## rocR Transcriptional activator RocR, Bacillus subtilis

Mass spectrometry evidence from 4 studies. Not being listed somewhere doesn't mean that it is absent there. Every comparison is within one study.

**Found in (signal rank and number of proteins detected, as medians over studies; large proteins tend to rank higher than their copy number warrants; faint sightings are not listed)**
cultured cells  #1000 of 1700 (1 study)
spores and germinating cells  #960 of 1500 (1 study)
pellicle biofilm  #1600 of 2500 (1 study)

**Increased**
Bacillus subtilis PY79 wild-type cells | 3% ethanol (60 min) vs untreated | 1.8× (n=3)
Bacillus subtilis PY79 cells with clean deletion of rsbRA-rsbS and all other stressosome components | 3% ethanol (60 min) vs untreated, in stressosome deletion strain | 2.6× (n=3)